Aspartic protease 10 (hrg-7) in Caenorhabditis elegans

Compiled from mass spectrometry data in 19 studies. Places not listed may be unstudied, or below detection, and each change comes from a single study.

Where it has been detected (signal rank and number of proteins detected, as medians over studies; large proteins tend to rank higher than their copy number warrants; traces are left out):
  L4 larva — #840 of 3800 (2 studies, 800 to 890)
  intestine — #690 of 2100 (1 study)
  gravid adult — #880 of 3400 (1 study)
  whole body — #1300 of 5100 (6 studies, 860 to 1800)
  larva — #1100 of 3300 (1 study)
  whole animal — #1500 of 4700 (4 studies, 740 to 2600)
  whole organism — #1700 of 4800 (2 studies)
  young adult — #2300 of 5200 (2 studies, 2100 to 2600)

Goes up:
  L3 larvae (exiting dauer) vs dauer larvae, in whole daf-2(e1370) mutant Caenorhabditis elegans larvae: quantified only in L3 larva (n=3)
  daf-2(e1370) vs wild type, both at day 15 of adulthood, in whole adult C. elegans worms: 2.8x (n=4)

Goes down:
  day 5 vs day 1 of adulthood, wild type, in whole adult C. elegans worms: 1.9x (n=4)
  day 15 vs day 1 of adulthood, wild type, in whole adult C. elegans worms: 6.9x (n=4)
  ncl-1 RNAi vs control RNAi at adult day 2, in whole adult Caenorhabditis elegans worms fed E. coli HT115: 1.6x (n=5)

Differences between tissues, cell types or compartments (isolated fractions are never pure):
  gonad vs intestine, single-worm tissue, in Caenorhabditis elegans: 23x lower (n=6)
  gonad vs intestine, tissue pooled from five worms, in Caenorhabditis elegans: 16x lower (n=4)
  gonad vs intestine, in Caenorhabditis elegans: 14x lower (n=3)